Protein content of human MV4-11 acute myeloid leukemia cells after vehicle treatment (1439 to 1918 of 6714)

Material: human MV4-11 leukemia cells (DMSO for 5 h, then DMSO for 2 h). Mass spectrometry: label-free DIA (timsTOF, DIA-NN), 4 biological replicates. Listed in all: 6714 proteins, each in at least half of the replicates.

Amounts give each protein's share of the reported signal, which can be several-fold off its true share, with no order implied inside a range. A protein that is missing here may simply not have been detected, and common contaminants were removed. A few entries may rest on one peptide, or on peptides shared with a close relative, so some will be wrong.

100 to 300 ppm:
- AAAS (Aladin)
- AACS (Acetoacetyl-CoA synthetase)
- ABCC11 (ATP-binding cassette sub-family C member 11)
- ABCF3 (ATP-binding cassette sub-family F member 3)
- ACACA (Acetyl-CoA carboxylase 1)
- ACO1 (Cytoplasmic aconitate hydratase)
- ACSL1 (Long-chain-fatty-acid--CoA ligase 1)
- ACY1 (Aminoacylase-1)
- ALDH16A1 (Aldehyde dehydrogenase family 16 member A1)
- ALDH6A1 (Methylmalonate-semialdehyde/malonate-semialdehyde dehydrogenase [acylating], mitochondrial)
- ARHGAP17 (Rho GTPase-activating protein 17)
- ARID3A (AT-rich interactive domain-containing protein 3A)
- ARRB2 (Beta-arrestin-2)
- ASF1A (Histone chaperone ASF1A)
- ATAD2 (ATPase family AAA domain-containing protein 2)
- ATP5MJ (ATP synthase F(0) complex subunit j, mitochondrial)
- ATP6AP1 (V-type proton ATPase subunit S1)
- ATRN (Attractin)
- ATXN2L (Ataxin-2-like protein)
- BST2 (Bone marrow stromal antigen 2)
- BTF3 (Transcription factor BTF3)
- BTF3L4 (Transcription factor BTF3 homolog 4)
- BYSL (Bystin)
- C1QBP (Complement component 1 Q subcomponent-binding protein, mitochondrial)
- CCDC22 (Coiled-coil domain-containing protein 22)
- CCDC6 (Coiled-coil domain-containing protein 6)
- CDK11B (Cyclin-dependent kinase 11B)
- CDK12 (Cyclin-dependent kinase 12)
- CDK6 (Cyclin-dependent kinase 6)
- CHMP1A (Charged multivesicular body protein 1a)
- CHMP2A (Charged multivesicular body protein 2a)
- CHMP4A (Charged multivesicular body protein 4a)
- CLIC4 (Chloride intracellular channel protein 4)
- CLN6 (Ceroid-lipofuscinosis neuronal protein 6)
- CLTA (Clathrin light chain A)
- COX6B1 (Cytochrome c oxidase subunit 6B1)
- CPSF1 (Cleavage and polyadenylation specificity factor subunit 1)
- CPSF3 (Cleavage and polyadenylation specificity factor subunit 3)
- CSTF2T (Cleavage stimulation factor subunit 2 tau variant)
- CSTF3 (Cleavage stimulation factor subunit 3)
- DDX19A (ATP-dependent RNA helicase DDX19A)
- DDX42 (ATP-dependent RNA helicase DDX42)
- DNPEP (Aspartyl aminopeptidase)
- DNPH1 (5-hydroxymethyl-dUMP N-hydrolase)
- DOCK8 (Dedicator of cytokinesis protein 8)
- EHD1 (EH domain-containing protein 1)
- EIF1AY/EIF1AX (Eukaryotic translation initiation factor 1A, Y-chromosomal)
- EIF2B3 (Translation initiation factor eIF2B subunit gamma)
- EIF2S2 (Eukaryotic translation initiation factor 2 subunit 2)
- EMC1 (ER membrane protein complex subunit 1)
- EMC3 (ER membrane protein complex subunit 3)
- ENOPH1 (Enolase-phosphatase E1)
- ETV6 (Transcription factor ETV6)
- EXOC3 (Exocyst complex component 3)
- EXOSC9 (Exosome complex component RRP45)
- FARSA (Phenylalanine--tRNA ligase alpha subunit)
- FIP1L1 (Pre-mRNA 3'-end-processing factor FIP1)
- GAR1 (H/ACA ribonucleoprotein complex subunit 1)
- GBE1 (1,4-alpha-glucan-branching enzyme)
- GK (Glycerol kinase)
- GLS (Glutaminase kidney isoform, mitochondrial)
- GNAQ (Guanine nucleotide-binding protein G(q) subunit alpha)
- GRWD1 (Glutamate-rich WD repeat-containing protein 1)
- HDAC3 (Histone deacetylase 3)
- HDHD5 (Haloacid dehalogenase-like hydrolase domain-containing 5)
- HLA-A (HLA class I histocompatibility antigen, A alpha chain)
- HSD17B11 (Estradiol 17-beta-dehydrogenase 11)
- HSPA2 (Heat shock-related 70 kDa protein 2)
- IGF2R (Cation-independent mannose-6-phosphate receptor)
- IKZF1 (DNA-binding protein Ikaros)
- ITGA5 (Integrin alpha-5)
- IVD (Isovaleryl-CoA dehydrogenase, mitochondrial)
- KDM1A (Lysine-specific histone demethylase 1A)
- KPNA4 (Importin subunit alpha-3)
- KYAT3 (Kynurenine--oxoglutarate transaminase 3)
- LAMP2 (Lysosome-associated membrane glycoprotein 2)
- LAMP5 (Lysosome-associated membrane glycoprotein 5)
- LBR (Delta(14)-sterol reductase LBR)
- LIMA1 (LIM domain and actin-binding protein 1)
- LZIC (Protein LZIC)
- MAP2K2 (Dual specificity mitogen-activated protein kinase kinase 2)
- MGAT1 (Alpha-1,3-mannosyl-glycoprotein 2-beta-N-acetylglucosaminyltransferase)
- MMP14 (Matrix metalloproteinase-14)
- MRPL37 (Large ribosomal subunit protein mL37)
- MRPL38 (Large ribosomal subunit protein mL38)
- MSH2 (DNA mismatch repair protein Msh2)
- MVD (Diphosphomevalonate decarboxylase)
- NAE1 (NEDD8-activating enzyme E1 regulatory subunit)
- NAGA (Alpha-N-acetylgalactosaminidase)
- NCBP1 (Nuclear cap-binding protein subunit 1)
- NDUFB1 (NADH dehydrogenase [ubiquinone] 1 beta subcomplex subunit 1)
- NIPSNAP2 (Protein NipSnap homolog 2)
- NOB1 (RNA-binding protein NOB1)
- NOLC1 (Nucleolar and coiled-body phosphoprotein 1)
- NOMO1 (BOS complex subunit NOMO1)
- NOP10 (H/ACA ribonucleoprotein complex subunit 3)
- NT5DC2 (5'-nucleotidase domain-containing protein 2)
- NTPCR (Cancer-related nucleoside-triphosphatase)
- NUP107 (Nuclear pore complex protein Nup107)
- NUP155 (Nuclear pore complex protein Nup155)
- NUP58 (Nucleoporin p58/p45)
- NUP88 (Nuclear pore complex protein Nup88)
- OAT (Ornithine aminotransferase, mitochondrial)
- OSBPL1A (Oxysterol-binding protein-related protein 1)
- PAPOLA (Poly(A) polymerase alpha)
- PDCD11 (Protein RRP5 homolog)
- PDXP (Chronophin)
- PGP (Glycerol-3-phosphate phosphatase)
- PIGK (GPI-anchor transamidase)
- PLRG1 (Pleiotropic regulator 1)
- PNN (Pinin)
- POLDIP2 (Polymerase delta-interacting protein 2)
- POLR2B (DNA-directed RNA polymerase II subunit RPB2)
- POLR2E (DNA-directed RNA polymerases I, II, and III subunit RPABC1)
- POR (NADPH--cytochrome P450 reductase)
- PPP4R2 (Serine/threonine-protein phosphatase 4 regulatory subunit 2)
- PQBP1 (Polyglutamine-binding protein 1)
- PRPSAP2 (Phosphoribosyl pyrophosphate synthase-associated protein 2)
- PRRC2A (Protein PRRC2A)
- PSMD4 (26S proteasome non-ATPase regulatory subunit 4)
- PTGES2 (Prostaglandin E synthase 2)
- QPCTL (Glutaminyl-peptide cyclotransferase-like protein)
- RAB33A (Ras-related protein Rab-33A)
- RAB5B (Ras-related protein Rab-5B)
- RABL6 (Rab-like protein 6)
- RANBP2 (E3 SUMO-protein ligase RanBP2)
- RDH11 (Retinol dehydrogenase 11)
- RFC4 (Replication factor C subunit 4)
- RIOX1 (Ribosomal oxygenase 1)
- RNASEH2C (Ribonuclease H2 subunit C)
- RPRD1B (Regulation of nuclear pre-mRNA domain-containing protein 1B)
- RPS6KA3 (Ribosomal protein S6 kinase alpha-3)
- RRAGC (Ras-related GTP-binding protein C)
- SARS2 (Serine--tRNA ligase, mitochondrial)
- SCAMP2 (Secretory carrier-associated membrane protein 2)
- SCARB1 (Scavenger receptor class B member 1)
- SDCBP (Syntenin-1)
- SEPTIN6 (Septin-6)
- SH3GL1 (Endophilin-A2)
- SLC25A19 (Mitochondrial thiamine pyrophosphate carrier)
- SLC38A10 (Solute carrier family 38 member 10)
- SLC7A1 (High affinity cationic amino acid transporter 1)
- SLTM (SAFB-like transcription modulator)
- SNRPC (U1 small nuclear ribonucleoprotein C)
- SOD2 (Superoxide dismutase [Mn], mitochondrial)
- SPPL2B (Signal peptide peptidase-like 2B)
- SRI (Sorcin)
- SRP54 (Signal recognition particle subunit SRP54)
- SRP72 (Signal recognition particle subunit SRP72)
- SSR1 (Translocon-associated protein subunit alpha)
- STT3B (Dolichyl-diphosphooligosaccharide--protein glycosyltransferase subunit STT3B)
- SUCLG1 (Succinate--CoA ligase [ADP/GDP-forming] subunit alpha, mitochondrial)
- TBRG4 (FAST kinase domain-containing protein 4)
- TFG (Protein TFG)
- TGFB1 (Transforming growth factor beta-1 proprotein)
- TM9SF4 (Transmembrane 9 superfamily member 4)
- TMEM14C (Transmembrane protein 14C)
- TMX3 (Protein disulfide-isomerase TMX3)
- TNFAIP8L3 (Tumor necrosis factor alpha-induced protein 8-like protein 3)
- TOP2A (DNA topoisomerase 2-alpha)
- TP53RK (EKC/KEOPS complex subunit TP53RK)
- TRIR (Telomerase RNA component interacting RNase)
- TSNAX (Translin-associated protein X)
- UBA6 (Ubiquitin-like modifier-activating enzyme 6)
- UBR4 (E3 ubiquitin-protein ligase UBR4)
- UFD1 (Ubiquitin recognition factor in ER-associated degradation protein 1)
- UHRF1 (E3 ubiquitin-protein ligase UHRF1)
- UNC45A (Protein unc-45 homolog A)
- USP15 (Ubiquitin carboxyl-terminal hydrolase 15)
- USP39 (Ubiquitin carboxyl-terminal hydrolase 39)
- VAMP7 (Vesicle-associated membrane protein 7)
- WASHC5 (WASH complex subunit 5)
- WBP2 (WW domain-binding protein 2)
- WDFY1 (WD repeat and FYVE domain-containing protein 1)
- WDR18 (WD repeat-containing protein 18)
- WDR77 (Methylosome protein WDR77)
- XRN2 (5'-3' exoribonuclease 2)
- ZC3H4 (Zinc finger CCCH domain-containing protein 4)
- ZC3HAV1 (Zinc finger CCCH-type antiviral protein 1)

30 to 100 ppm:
- AARSD1 (Alanyl-tRNA editing protein Aarsd1)
- ABCD1 (ATP-binding cassette sub-family D member 1)
- ABHD12 (Lysophosphatidylserine lipase ABHD12)
- ABI1 (Abl interactor 1)
- ABR (Active breakpoint cluster region-related protein)
- ADA (Adenosine deaminase)
- ADAM10 (Disintegrin and metalloproteinase domain-containing protein 10)
- ADD1 (Alpha-adducin)
- ADI1 (Acireductone dioxygenase)
- AGPAT5 (1-acyl-sn-glycerol-3-phosphate acyltransferase epsilon)
- AIF1 (Allograft inflammatory factor 1)
- AK3 (GTP:AMP phosphotransferase AK3, mitochondrial)
- AKAP8 (A-kinase anchor protein 8)
- ALDH9A1 (4-trimethylaminobutyraldehyde dehydrogenase)
- AP3D1 (AP-3 complex subunit delta-1)
- APBB1IP (Amyloid beta A4 precursor protein-binding family B member 1-interacting protein)
- ARAP1 (Arf-GAP with Rho-GAP domain, ANK repeat and PH domain-containing protein 1)
- ARFGAP2 (ADP-ribosylation factor GTPase-activating protein 2)
- ARHGAP26 (Rho GTPase-activating protein 26)
- ARID1A (AT-rich interactive domain-containing protein 1A)
- ARPP19 (cAMP-regulated phosphoprotein 19)
- ASCC3 (Activating signal cointegrator 1 complex subunit 3)
- ATG3 (Ubiquitin-like-conjugating enzyme ATG3)
- ATL3 (Atlastin-3)
- ATP2A3 (Sarcoplasmic/endoplasmic reticulum calcium ATPase 3)
- ATP5PF (ATP synthase peripheral stalk subunit F6, mitochondrial)
- BABAM2 (BRISC and BRCA1-A complex member 2)
- BAG6 (Large proline-rich protein BAG6)
- BCAT2 (Branched-chain-amino-acid aminotransferase, mitochondrial)
- BCL7A (B-cell CLL/lymphoma 7 protein family member A)
- BRIX1 (Ribosome biogenesis protein BRX1 homolog)
- BROX (BRO1 domain-containing protein BROX)
- C11orf98 (Uncharacterized protein C11orf98)
- CARD9 (Caspase recruitment domain-containing protein 9)
- CBX3 (Chromobox protein homolog 3)
- CD36 (Platelet glycoprotein 4)
- CD4 (T-cell surface glycoprotein CD4)
- CD63 (CD63 antigen)
- CERS6 (Ceramide synthase 6)
- CGAS (Cyclic GMP-AMP synthase)
- CHD1L (Chromodomain-helicase-DNA-binding protein 1-like)
- CHERP (Calcium homeostasis endoplasmic reticulum protein)
- CHMP1B (Charged multivesicular body protein 1b)
- CHMP3 (Charged multivesicular body protein 3)
- CIAPIN1 (Anamorsin)
- CLINT1 (Clathrin interactor 1)
- CLP1 (Polyribonucleotide 5'-hydroxyl-kinase Clp1)
- CLPB (Mitochondrial disaggregase)
- CLPX (ATP-dependent clpX-like chaperone, mitochondrial)
- COASY (Bifunctional coenzyme A synthase)
- COG3 (Conserved oligomeric Golgi complex subunit 3)
- COX6A1 (Cytochrome c oxidase subunit 6A1, mitochondrial)
- CPD (Carboxypeptidase D)
- CPT2 (Carnitine O-palmitoyltransferase 2, mitochondrial)
- CREB1 (Cyclic AMP-responsive element-binding protein 1)
- CRK (Adapter molecule crk)
- CSTF2 (Cleavage stimulation factor subunit 2)
- CTBP2 (C-terminal-binding protein 2)
- CTSA (Lysosomal protective protein)
- CWF19L1 (CWF19-like protein 1)
- CYFIP1 (Cytoplasmic FMR1-interacting protein 1)
- DBR1 (Lariat debranching enzyme)
- DCK (Deoxycytidine kinase)
- DCPS (m7GpppX diphosphatase)
- DCTD (Deoxycytidylate deaminase)
- DCTN3 (Dynactin subunit 3)
- DDX24 (ATP-dependent RNA helicase DDX24)
- DENND3 (DENN domain-containing protein 3)
- DHFR (Dihydrofolate reductase)
- DNAJA3 (DnaJ homolog subfamily A member 3, mitochondrial)
- DNAJC3 (DnaJ homolog subfamily C member 3)
- DNAJC9 (DnaJ homolog subfamily C member 9)
- DUSP23 (Dual specificity protein phosphatase 23)
- DYNLRB1 (Dynein light chain roadblock-type 1)
- EBNA1BP2 (Probable rRNA-processing protein EBP2)
- EI24 (Etoposide-induced protein 2.4 homolog)
- EIF3J (Eukaryotic translation initiation factor 3 subunit J)
- ELF1 (ETS-related transcription factor Elf-1)
- ELMO1 (Engulfment and cell motility protein 1)
- ELOB (Elongin-B)
- EMC10 (ER membrane protein complex subunit 10)
- EPN1 (Epsin-1)
- ERGIC1 (Endoplasmic reticulum-Golgi intermediate compartment protein 1)
- ERO1A (ERO1-like protein alpha)
- EXOSC10 (Exosome complex component 10)
- EXOSC2 (Exosome complex component RRP4)
- EZH2 (Histone-lysine N-methyltransferase EZH2)
- FAM50A (Protein FAM50A)
- FBXO22 (F-box only protein 22)
- FCER1G (High affinity immunoglobulin epsilon receptor subunit gamma)
- FCGRT (IgG receptor FcRn large subunit p51)
- FIS1 (Mitochondrial fission 1 protein)
- FMNL1 (Formin-like protein 1)
- FNTB (Protein farnesyltransferase subunit beta)
- GAMT (Guanidinoacetate N-methyltransferase)
- GATAD2A (Transcriptional repressor p66-alpha)
- GDI1 (Rab GDP dissociation inhibitor alpha)
- GFM1 (Elongation factor G, mitochondrial)
- GGA2 (ADP-ribosylation factor-binding protein GGA2)
- GGCT (Gamma-glutamylcyclotransferase)
- GIGYF2 (GRB10-interacting GYF protein 2)
- GIT2 (ARF GTPase-activating protein GIT2)
- GLYR1 (Cytokine-like nuclear factor N-PAC)
- GM2A (Ganglioside GM2 activator)
- GMIP (GEM-interacting protein)
- GNG5 (Guanine nucleotide-binding protein G(I)/G(S)/G(O) subunit gamma-5)
- GTPBP4 (GTP-binding protein 4)
- HDAC1 (Histone deacetylase 1)
- HDHD2 (Haloacid dehalogenase-like hydrolase domain-containing protein 2)
- HEATR1 (HEAT repeat-containing protein 1)
- HIBADH (3-hydroxyisobutyrate dehydrogenase, mitochondrial)
- HMOX2 (Heme oxygenase 2)
- IGF2BP3 (Insulin-like growth factor 2 mRNA-binding protein 3)
- ILK (Scaffold protein ILK)
- IRF3 (Interferon regulatory factor 3)
- IST1 (IST1 homolog)
- ITPR1 (Inositol 1,4,5-trisphosphate-gated calcium channel ITPR1)
- IWS1 (Protein IWS1 homolog)
- KEAP1 (Kelch-like ECH-associated protein 1)
- KIF2A (Kinesin-like protein KIF2A)
- KPNA3 (Importin subunit alpha-4)
- KTN1 (Kinectin)
- LANCL1 (Glutathione S-transferase LANCL1)
- LIG3 (DNA ligase 3)
- LRRC40 (Leucine-rich repeat-containing protein 40)
- LRRC8C (Volume-regulated anion channel subunit LRRC8C)
- LRRFIP1 (Leucine-rich repeat flightless-interacting protein 1)
- LRRK1 (Leucine-rich repeat serine/threonine-protein kinase 1)
- LSM6 (U6 snRNA-associated Sm-like protein LSm6)
- LSS (Lanosterol synthase)
- LZTFL1 (Leucine zipper transcription factor-like protein 1)
- MAPRE1 (Microtubule-associated protein RP/EB family member 1)
- MED18 (Mediator of RNA polymerase II transcription subunit 18)
- MLEC (Malectin)
- MMUT (Methylmalonyl-CoA mutase, mitochondrial)
- MPC2 (Mitochondrial pyruvate carrier 2)
- MPDU1 (Mannose-P-dolichol utilization defect 1 protein)
- MPST (3-mercaptopyruvate sulfurtransferase)
- MRPL21 (Large ribosomal subunit protein bL21m)
- MRPL24 (Large ribosomal subunit protein uL24m)
- MRPL4 (Large ribosomal subunit protein uL4m)
- MRPL41 (Large ribosomal subunit protein mL41)
- MRPL46 (Large ribosomal subunit protein mL46)
- MRPS15 (Small ribosomal subunit protein uS15m)
- MRPS17 (Small ribosomal subunit protein uS17m)
- MRPS18B (Small ribosomal subunit protein mS40)
- MRPS24 (Small ribosomal subunit protein uS3m)
- MRPS25 (Small ribosomal subunit protein mS25)
- MRPS26 (Small ribosomal subunit protein mS26)
- MRPS27 (Small ribosomal subunit protein mS27)
- MRPS28 (Small ribosomal subunit protein bS1m)
- MTCL2 (Microtubule cross-linking factor 2)
- MTPN (Myotrophin)
- MTREX (Exosome RNA helicase MTR4)
- MYG1 (MYG1 exonuclease)
- MYO18A (Unconventional myosin-XVIIIa)
- NADK2 (NAD kinase 2, mitochondrial)
- NAXE (NAD(P)H-hydrate epimerase)
- NCKAP1L (Nck-associated protein 1-like)
- NCOA5 (Nuclear receptor coactivator 5)
- NDRG1 (Protein NDRG1)
- NDUFA5 (NADH dehydrogenase [ubiquinone] 1 alpha subcomplex subunit 5)
- NDUFA6 (NADH dehydrogenase [ubiquinone] 1 alpha subcomplex subunit 6)
- NDUFAB1 (Acyl carrier protein, mitochondrial)
- NDUFB5 (NADH dehydrogenase [ubiquinone] 1 beta subcomplex subunit 5, mitochondrial)
- NDUFS5 (NADH dehydrogenase [ubiquinone] iron-sulfur protein 5)
- NGDN (Neuroguidin)
- NHP2 (H/ACA ribonucleoprotein complex subunit 2)
- NIF3L1 (NIF3-like protein 1)
- NOC2L (Nucleolar complex protein 2 homolog)
- NRF1 (Nuclear respiratory factor 1)
- NUCB2 (Nucleobindin-2)
- NUDT19 (Acyl-coenzyme A diphosphatase NUDT19)
- NUDT3 (Diphosphoinositol polyphosphate phosphohydrolase 1)
- NUP153 (Nuclear pore complex protein Nup153)
- NUP214 (Nuclear pore complex protein Nup214)
- NXF1 (Nuclear RNA export factor 1)
- OCIAD1 (OCIA domain-containing protein 1)
- OGFR (Opioid growth factor receptor)
- OXCT1 (Succinyl-CoA:3-ketoacid coenzyme A transferase 1, mitochondrial)
- PBK (Lymphokine-activated killer T-cell-originated protein kinase)
- PCM1 (Pericentriolar material 1 protein)
- PDAP1 (28 kDa heat- and acid-stable phosphoprotein)
- PDHX (Pyruvate dehydrogenase protein X component, mitochondrial)
- PDIA5 (Protein disulfide-isomerase A5)
- PELP1 (Proline-, glutamic acid- and leucine-rich protein 1)
- PEX11B (Peroxisomal membrane protein 11B)
- PIK3AP1 (Phosphoinositide 3-kinase adapter protein 1)
- PIN4 (Peptidyl-prolyl cis-trans isomerase NIMA-interacting 4)
- PMPCB (Mitochondrial-processing peptidase subunit beta)
- PNPLA6 (Patatin-like phospholipase domain-containing protein 6)
- PNPO (Pyridoxine-5'-phosphate oxidase)
- POLR1C (DNA-directed RNA polymerases I and III subunit RPAC1)
- PPID (Peptidyl-prolyl cis-trans isomerase D)
- PPIG (Peptidyl-prolyl cis-trans isomerase G)
- PPP6R1 (Serine/threonine-protein phosphatase 6 regulatory subunit 1)
- PRKAA1 (5'-AMP-activated protein kinase catalytic subunit alpha-1)
- PRKAR2A (cAMP-dependent protein kinase type II-alpha regulatory subunit)
- PRMT5 (Protein arginine N-methyltransferase 5)
- PRPS1 (Ribose-phosphate pyrophosphokinase 1)
- PSMG2 (Proteasome assembly chaperone 2)
- PTK2B (Protein-tyrosine kinase 2-beta)
- PTPN1 (Tyrosine-protein phosphatase non-receptor type 1)
- PTPN11 (Tyrosine-protein phosphatase non-receptor type 11)
- PTPN12 (Tyrosine-protein phosphatase non-receptor type 12)
- PWP2 (Periodic tryptophan protein 2 homolog)
- PYCR3 (Pyrroline-5-carboxylate reductase 3)
- QDPR (Dihydropteridine reductase)
- QKI (KH domain-containing RNA-binding protein QKI)
- RAB1A (Ras-related protein Rab-1A)
- RAB21 (Ras-related protein Rab-21)
- RAB4A (Ras-related protein Rab-4A)
- RAB9A (Ras-related protein Rab-9A)
- RAD21 (Double-strand-break repair protein rad21 homolog)
- RANBP3 (Ran-binding protein 3)
- RANBP6 (Ran-binding protein 6)
- RAP2C (Ras-related protein Rap-2c)
- RAVER1 (Ribonucleoprotein PTB-binding 1)
- RBM12 (RNA-binding protein 12)
- RBM28 (RNA-binding protein 28)
- REEP6 (Receptor expression-enhancing protein 6)
- RELA (Transcription factor p65)
- RER1 (Protein RER1)
- RGS10 (Regulator of G-protein signaling 10)
- RNASEH2B (Ribonuclease H2 subunit B)
- RPL22L1 (Ribosomal protein eL22-like)
- RPL37A (Large ribosomal subunit protein eL43)
- RPS6KA4 (Ribosomal protein S6 kinase alpha-4)
- RRM2 (Ribonucleoside-diphosphate reductase subunit M2)
- RSRC2 (Arginine/serine-rich coiled-coil protein 2)
- RSU1 (Ras suppressor protein 1)
- RTRAF (RNA transcription, translation and transport factor protein)
- SAP18 (Histone deacetylase complex subunit SAP18)
- SART3 (Spliceosome associated factor 3, U4/U6 recycling protein)
- SCAF8 (SR-related and CTD-associated factor 8)
- SCRIB (Protein scribble homolog)
- SEC23IP (SEC23-interacting protein)
- SEC24D (Protein transport protein Sec24D)
- SELENOF (Selenoprotein F)
- SF3A3 (Splicing factor 3A subunit 3)
- SH3BP1 (SH3 domain-binding protein 1)
- SHOC2 (Leucine-rich repeat protein SHOC-2)
- SKIC3 (Superkiller complex protein 3)
- SLC35A4 (SLC35A4 upstream open reading frame protein)
- SMC2 (Structural maintenance of chromosomes protein 2)
- SMCHD1 (Structural maintenance of chromosomes flexible hinge domain-containing protein 1)
- SMPD4 (Sphingomyelin phosphodiesterase 4)
- SNAP29 (Synaptosomal-associated protein 29)
- SNW1 (SNW domain-containing protein 1)
- SNX1 (Sorting nexin-1)
- SPR (Sepiapterin reductase)
- SRSF10 (Serine/arginine-rich splicing factor 10)
- STK26 (Serine/threonine-protein kinase 26)
- STRAP (Serine-threonine kinase receptor-associated protein)
- SUCLG2 (Succinate--CoA ligase [GDP-forming] subunit beta, mitochondrial)
- SUMF2 (Inactive C-alpha-formylglycine-generating enzyme 2)
- SURF1 (Surfeit locus protein 1)
- SYMPK (Symplekin)
- TAPBP (Tapasin)
- TBC1D5 (TBC1 domain family member 5)
- TBL2 (Transducin beta-like protein 2)
- TCIRG1 (V-type proton ATPase 116 kDa subunit a 3)
- TFCP2 (Alpha-globin transcription factor CP2)
- THUMPD3 (tRNA (guanine(6)-N(2))-methyltransferase THUMP3)
- TIAL1 (Nucleolysin TIAR)
- TIGAR (Fructose-2,6-bisphosphatase TIGAR)
- TIMP1 (Metalloproteinase inhibitor 1)
- TMED7 (Transmembrane emp24 domain-containing protein 7)
- TMEM109 (Voltage-gated monoatomic cation channel TMEM109)
- TMEM126A (Transmembrane protein 126A)
- TMOD3 (Tropomodulin-3)
- TOLLIP (Toll-interacting protein)
- TOMM34 (Mitochondrial import receptor subunit TOM34)
- TONSL (Tonsoku-like protein)
- TOR1A (Torsin-1A)
- TRAPPC4 (Trafficking protein particle complex subunit 4)
- TRIP13 (Pachytene checkpoint protein 2 homolog)
- TRNT1 (CCA tRNA nucleotidyltransferase 1, mitochondrial)
- TSR1 (Pre-rRNA-processing protein TSR1 homolog)
- TUBG1 (Tubulin gamma-1 chain)
- TWF2 (Twinfilin-2)
- UBE2K (Ubiquitin-conjugating enzyme E2 K)
- UNC119 (Protein unc-119 homolog A)
- UNC93B1 (Protein unc-93 homolog B1)
- UPF2 (Regulator of nonsense transcripts 2)
- UQCR11 (Cytochrome b-c1 complex subunit 10)
- USP9X (Ubiquitin carboxyl-terminal hydrolase 9X)
- UTP14A (U3 small nucleolar RNA-associated protein 14 homolog A)
- VPS26B (Vacuolar protein sorting-associated protein 26B)
- VPS33A (Vacuolar protein sorting-associated protein 33A)
- VPS4A (Vacuolar protein sorting-associated protein 4A)
- VRK1 (Serine/threonine-protein kinase VRK1)
- WAS (Actin nucleation-promoting factor WAS)
- WBP11 (WW domain-binding protein 11)
- WDR3 (WD repeat-containing protein 3)
- WDR36 (WD repeat-containing protein 36)
- XPO7 (Exportin-7)
- XPOT (Exportin-T)
- YKT6 (Synaptobrevin homolog YKT6)
- YME1L1 (ATP-dependent zinc metalloprotease YME1L1)
- ZEB2 (Zinc finger E-box-binding homeobox 2)